**LDLR (Low-density lipoprotein receptor) in Bos taurus**

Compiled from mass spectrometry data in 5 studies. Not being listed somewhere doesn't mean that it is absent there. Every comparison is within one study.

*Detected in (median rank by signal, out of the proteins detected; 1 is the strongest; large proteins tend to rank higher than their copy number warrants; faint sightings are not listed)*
- myoblasts  #630 of 4800 (1 study)
- cumulus cells  #870 of 2100 (1 study)
- corpus luteum  #860 of 1700 (1 study)
- granulosa cells  #2900 of 4100 (1 study)
- testis  #3100 of 4400 (1 study)

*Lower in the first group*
- primary bovine myoblast lines derived from skeletal muscle and expanded in culture; conventional differentiation medium vs undifferentiated myoblasts in myoblast medium: 2.7-fold (n=2)